BT_1009 – Dihydroorotate dehydrogenase (quinone) (EC 1.3.5.2) (DHOdehase) (Dihydroorotate oxidase), Bacteroides thetaiotaomicron [Q8A908]

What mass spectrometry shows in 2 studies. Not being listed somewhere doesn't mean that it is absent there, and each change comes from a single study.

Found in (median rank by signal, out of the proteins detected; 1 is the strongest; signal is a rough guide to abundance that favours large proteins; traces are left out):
* cultured cells (Bacteroides thetaiotaomicron with Agathobacter rectalis) — #450 of 2000 (1 study)
* cultured cells — #1000 of 2100 (2 studies, 610 to 1400)

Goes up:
* Bacteroides thetaiotaomicron grown anaerobically in mGAM medium | co-culture with Agathobacter rectalis vs mono-culture | 1.5-fold (n=4)

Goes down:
* whole cells of Bacteroides thetaiotaomicron VPI-5482 | BT1221 (G6PDH) deletion vs wild type | 2.8-fold (n=6)
* whole cells of Bacteroides thetaiotaomicron VPI-5482 | rokA (glucokinase) deletion vs wild type | quantified only in wild type (n=5)
* whole cells of Bacteroides thetaiotaomicron VPI-5482 | rokA deletion in ppGpp0 background vs ppGpp0 alone | quantified only in ppGpp0 (n=6)